## Dmel\CG5510 (RE50040p), Drosophila melanogaster

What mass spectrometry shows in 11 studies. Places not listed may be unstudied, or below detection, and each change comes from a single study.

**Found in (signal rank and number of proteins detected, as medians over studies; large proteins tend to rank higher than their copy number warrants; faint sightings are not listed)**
male accessory gland  #880 of 1500 (1 study)
S2R+ cells  #1500 of 4200 (1 study)
head  #1800 of 5800 (2 studies, 1100 to 2500)
prepupa  #2400 of 6900 (1 study)
testis  #2300 of 5700 (1 study)
midgut  #1600 of 2400 (1 study)
larva  #2400 of 5100 (2 studies, 2000 to 2900)

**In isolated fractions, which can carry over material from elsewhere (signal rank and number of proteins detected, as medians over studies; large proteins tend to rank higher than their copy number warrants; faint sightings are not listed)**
S2 cells, lipid droplets  #890 of 4100 (1 study)
L2-4 cells, membranes  #870 of 3900 (1 study)
L2-4 cells, final pellet  #830 of 3300 (1 study)
L2-4 cells, soluble nuclear extract  #890 of 3800 (1 study)
L2-4 cells, chromatin  #900 of 3400 (1 study)

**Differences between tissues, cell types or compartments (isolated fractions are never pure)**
jump muscle vs flight muscle, in Drosophila melanogaster: 2x higher (n=2)